== Trypanosoma cruzi C4B63_28g91 (Kinesin-like protein) ==

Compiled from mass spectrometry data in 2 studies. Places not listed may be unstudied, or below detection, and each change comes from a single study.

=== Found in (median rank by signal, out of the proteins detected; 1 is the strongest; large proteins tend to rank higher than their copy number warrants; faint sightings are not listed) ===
- cultured cells: #640 of 3200 (1 study)
- cultured cells (Trypanosoma cruzi with Rattus norvegicus): #850 of 3100 (1 study)
- trypomastigotes: #860 of 2300 (1 study)

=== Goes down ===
- cell-derived trypomastigotes vs epimastigotes, in Trypanosoma cruzi Sylvio X10 cell culture-derived trypomastigotes from infected H9-C2 cardiomyocyte cultures vs Trypanosoma cruzi Sylvio X10 epimastigotes from axenic culture: 1.5× (n=4)